## Glycine max LOC100305981 – Large ribosomal subunit protein uL13c

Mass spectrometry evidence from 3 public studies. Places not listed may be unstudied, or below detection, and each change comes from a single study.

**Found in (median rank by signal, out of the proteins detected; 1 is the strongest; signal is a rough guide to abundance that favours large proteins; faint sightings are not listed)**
* leaf — no. 940 of 1900 (1 study)
* seed — no. 1400 of 3500 (1 study)
* alternative protein food — no. 2700 of 4300 (1 study)